# BT_1039 SusD homolog in Bacteroides thetaiotaomicron

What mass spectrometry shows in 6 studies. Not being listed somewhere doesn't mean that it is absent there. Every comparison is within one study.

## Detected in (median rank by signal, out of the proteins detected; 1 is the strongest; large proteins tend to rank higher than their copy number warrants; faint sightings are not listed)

- cultured cells — no. 1000 of 2000 (3 studies, 420 to 1300)
- cultured cells (Bacteroides thetaiotaomicron with Agathobacter rectalis) — no. 1200 of 2000 (1 study)

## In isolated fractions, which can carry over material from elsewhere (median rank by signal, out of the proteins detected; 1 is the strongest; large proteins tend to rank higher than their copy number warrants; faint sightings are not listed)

- cultured cells, outer membrane vesicles — no. 95 of 760 (1 study)
- cultured cells, membranes — no. 290 of 3200 (1 study)

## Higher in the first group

- egg-white protein vs glucose as sole carbon source [Bacteroides thetaiotaomicron VPI-5482 cultures in minimal medium]: 53x (n=3)
- mucin vs glucose as sole carbon source [Bacteroides thetaiotaomicron VPI-5482 cultures in minimal medium]: 27x (n=3)
- egg-white protein vs yeast protein as sole carbon source [Bacteroides thetaiotaomicron VPI-5482 cultures in minimal medium]: 140x (n=4)
- ppGpp0 in rokA deletion vs rokA deletion alone [whole cells of Bacteroides thetaiotaomicron VPI-5482]: 1.6x (n=5)
- rokA deletion in ppGpp0 background vs ppGpp0 alone [whole cells of Bacteroides thetaiotaomicron VPI-5482]: 1.9x (n=6)

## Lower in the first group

- BT1221 (G6PDH) deletion vs wild type [whole cells of Bacteroides thetaiotaomicron VPI-5482]: 4.2x (n=6)